# CELE_R09H10.5 EGF-like domain-containing protein, Caenorhabditis elegans [Q21884]

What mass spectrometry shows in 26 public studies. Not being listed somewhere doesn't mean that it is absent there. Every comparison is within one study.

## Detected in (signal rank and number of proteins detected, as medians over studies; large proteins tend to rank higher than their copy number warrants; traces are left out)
* intestine  no. 270 of 2100 (1 study)
* young adult  no. 1100 of 5200 (2 studies, 1000 to 1200)
* whole body  no. 1100 of 4700 (7 studies, 690 to 1600)
* whole animal  no. 1300 of 4700 (4 studies, 1100 to 1900)
* larva  no. 1500 of 3300 (1 study)
* L4 larva  no. 1100 of 1700 (1 study)
* adult worm  no. 1200 of 2100 (1 study)
* whole organism  no. 1800 of 4100 (6 studies, 1400 to 3000)

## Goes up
* insoluble protein aggregates from Caenorhabditis elegans; day 6 vs day 0, wild type: 1.8x (n=3)
* young adult Caenorhabditis elegans worms; vhl-1(ok161) mutant vs wild type: 1.9x (n=3)
* whole 4-day-old adult Caenorhabditis elegans EG1285 unc-47p::GFP GABAergic reporter worms; 200 µg/mL silica nanoparticles vs water mock control: 2x (n=6)

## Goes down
* single whole adult Caenorhabditis elegans worms; adult day 5 vs adult day 1: 1.9x (n=11)

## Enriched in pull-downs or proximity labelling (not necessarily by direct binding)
* antiserum co-immunoprecipitations from lysate of mixed-stage Caenorhabditis elegans worms; Sip1 pull-down vs pre-immune serum control, at 37 °C: 7.4x (n=3)
* antiserum co-immunoprecipitations from lysate of mixed-stage Caenorhabditis elegans worms; Hsp16.2 pull-down vs pre-immune serum control, at 37 °C: 10x (n=3)
* TurboID proximity-labelling pull-downs from adult Caenorhabditis elegans; TurboID::PRG-1 pull-down vs TurboID::PIE-1 3'UTR control: 3x (n=3)

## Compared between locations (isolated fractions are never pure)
* Caenorhabditis elegans; gonad vs intestine, single-worm tissue: quantified only in intestine, 1 worm (n=6)
* Caenorhabditis elegans; gonad vs intestine, tissue pooled from five worms: quantified only in intestine, 5 worms (n=4)
* Caenorhabditis elegans; gonad vs intestine: quantified only in intestine (n=3)